Title: Coproporphyrinogen-III oxidase 1, chloroplastic (CPX1), Arabidopsis thaliana

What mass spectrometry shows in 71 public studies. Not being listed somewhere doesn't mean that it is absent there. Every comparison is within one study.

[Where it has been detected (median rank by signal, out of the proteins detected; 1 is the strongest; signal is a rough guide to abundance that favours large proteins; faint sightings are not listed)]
seedling; #300 of 3800 (19 studies, middle half 260 to 430)
leaf; #280 of 2300 (16 studies, middle half 180 to 410)
whole plant; #410 of 4600 (5 studies, 220 to 600)
rosette; #300 of 2500 (5 studies, 130 to 340)
shoot; #420 of 4400 (5 studies, 320 to 950)
leaf epidermis; #390 of 3700 (1 study)
leaf epidermis (Arabidopsis thaliana with Fusarium graminearum); #390 of 3600 (1 study)
embryo; #350 of 1900 (1 study)
seedling (Arabidopsis thaliana with Actinacidiphila cocklensis); #440 of 2400 (1 study)
seedling (Arabidopsis thaliana with Actinacidiphila bryophytorum); #450 of 2400 (1 study)
seed; #1000 of 7800 (1 study)
cell suspension culture; #1300 of 4800 (1 study)
cultured cells; #1200 of 3500 (3 studies, 1100 to 1900)
mature pollen; #1600 of 3700 (1 study)
root; #2100 of 5700 (6 studies, 1500 to 5000)
dry seed; #1600 of 2800 (1 study)

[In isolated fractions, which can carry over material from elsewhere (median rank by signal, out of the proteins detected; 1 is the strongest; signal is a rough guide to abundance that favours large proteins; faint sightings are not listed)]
leaf apoplast, apoplastic fluid; #140 of 1800 (1 study)
leaf apoplast, apoplastic fluid (Arabidopsis thaliana with Albugo laibachii); #180 of 2000 (1 study)
leaf, chloroplasts; #150 of 1400 (1 study)
leaf, apoplastic fluid; #160 of 1300 (1 study)
rosette, apoplast; #150 of 820 (1 study)
leaf apoplast, apoplastic fluid (Arabidopsis thaliana with Albugo candida); #250 of 2000 (1 study)
cotyledon, soluble fraction; #260 of 1800 (1 study)
hypocotyl, cytosol; #350 of 2900 (1 study)
leaf, ammonium sulfate fraction; #380 of 1300 (1 study)
leaf, cell wall; #560 of 2300 (1 study)
leaf, membranes; #720 of 2600 (1 study)
cell suspension culture, soluble fraction; #1300 of 6000 (1 study)
seed, monosomes; #1600 of 6300 (1 study)
seed, polysomes; #1400 of 5300 (1 study)

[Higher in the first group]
48 h vs 26 h after imbibition, in seeds of Arabidopsis thaliana Col-0: 3.9x (n=3)
72 h vs 48 h after imbibition, in seeds of Arabidopsis thaliana Col-0: 4x (n=3)
72 h white light vs 0 h (etiolated), in whole seedlings of Arabidopsis thaliana Col-0 grown 3 days in the dark: 1.8x (n=3)
96 h white light vs 0 h (etiolated), in whole seedlings of Arabidopsis thaliana Col-0 grown 3 days in the dark: 1.6x (n=3)
carbon starvation vs control with carbon, in Arabidopsis thaliana Col-0 plants: 1.5x (n=4)

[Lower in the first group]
cold acclimation vs non-acclimated, in apoplastic cell wall-associated proteins extracted with CaCl2 from rosettes of Arabidopsis thaliana accession Col-0: 2.4x (n=4)
lincomycin vs untreated, in Col-0, in 6-day-old Arabidopsis thaliana Col-0 seedlings: 4x (n=3)
lincomycin vs untreated, in gun1-102 mutant, in 6-day-old Arabidopsis thaliana gun1-102 mutant seedlings: 4x (n=3)
nitrogen starvation vs control with nitrogen, in Arabidopsis thaliana Col-0 plants: 1.8x (n=4)
nitrogen starvation vs control with nitrogen, in atg5 knockout, in Arabidopsis thaliana plants: 3.1x (n=4)
nitrogen starvation vs control with nitrogen, in atg7 knockout, in Arabidopsis thaliana plants: 3x (n=4)
nitrogen starvation vs control with nitrogen, in atg8 nine-gene mutant, in Arabidopsis thaliana plants: 2.7x (n=4)

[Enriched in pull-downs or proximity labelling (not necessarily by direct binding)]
K48-linked tetraubiquitin pull-down vs monoubiquitin, in pull-downs from leaves of four-week-old Arabidopsis thaliana plants 24 h after spraying with 0.5 mM salicylic acid: quantified only in K48 chains (n=3)
SWP73A-YFP pull-down vs YFP-only control, in anti-GFP pull-downs from three-week-old Arabidopsis thaliana plants: 3.7x (n=6)
SWP73B-YFP pull-down vs YFP-only control, in anti-GFP pull-downs from three-week-old Arabidopsis thaliana plants: 3.1x (n=6)